Title: E1BV10 – Chromosome alignment maintaining phosphoprotein 1 in Gallus gallus

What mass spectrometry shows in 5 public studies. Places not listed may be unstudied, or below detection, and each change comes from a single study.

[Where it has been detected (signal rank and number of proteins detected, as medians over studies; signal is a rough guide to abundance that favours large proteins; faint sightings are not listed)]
- chondrogenic micromass culture — no. 1800 of 5900 (1 study)
- bursa of Fabricius (Gallus gallus with Reticuloendotheliosis virus) — no. 2000 of 5600 (1 study)
- midbrain — no. 3000 of 5800 (1 study)

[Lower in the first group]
- day 15 vs day 1 of chondrogenic culture — chondrogenic micromass cultures from chicken embryonic limb bud chondroprogenitor cells — 4.5-fold (n=3)

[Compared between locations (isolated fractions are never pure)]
- migrasomes (collagen) vs cell body — Gallus gallus embryo cells — 1.3-fold lower (n=3)
- migrasomes (trypsin) vs cell body — Gallus gallus embryo cells — 1.4-fold lower (n=2)

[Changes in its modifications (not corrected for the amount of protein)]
- S249+S253 phosphorylation (E1BV10): 4 h incubation at 37.8 °C vs diapause — chicken embryos (blastoderm) — 1.5-fold higher (n=3)
- S402 phosphorylation (E1BV10): 4 h incubation at 37.8 °C vs diapause — chicken embryos (blastoderm) — 1.5-fold higher (n=3)
- S459 phosphorylation (E1BV10): diapause (cold storage at 16 °C for about a week) vs fresh — chicken embryos (blastoderm) — 1.5-fold lower (n=3)
- S459 phosphorylation (E1BV10): 4 h incubation at 37.8 °C vs diapause — chicken embryos (blastoderm) — 1.4-fold higher (n=3)
- S490 phosphorylation (E1BV10): cold storage at 16 °C for 1 day vs fresh — chicken embryos (blastoderm) — 1.4-fold lower (n=3)
- S490 phosphorylation (E1BV10): diapause (cold storage at 16 °C for about a week) vs fresh — chicken embryos (blastoderm) — 1.6-fold lower (n=3)
- S490 phosphorylation (E1BV10): 4 h incubation at 37.8 °C vs diapause — chicken embryos (blastoderm) — 2.1-fold higher (n=3)
- S596 phosphorylation (E1BV10): cold storage at 16 °C for 1 day vs fresh — chicken embryos (blastoderm) — 1.6-fold lower (n=3)
- S596 phosphorylation (E1BV10): 4 h incubation at 37.8 °C vs diapause — chicken embryos (blastoderm) — 1.8-fold higher (n=3)
- S613 phosphorylation (E1BV10): diapause (cold storage at 16 °C for about a week) vs fresh — chicken embryos (blastoderm) — 1.5-fold lower (n=3)
- S613 phosphorylation (E1BV10): 4 h incubation at 37.8 °C vs diapause — chicken embryos (blastoderm) — 2-fold higher (n=3)
- S647 phosphorylation (E1BV10): 4 h incubation at 37.8 °C vs diapause — chicken embryos (blastoderm) — 1.3-fold higher (n=3)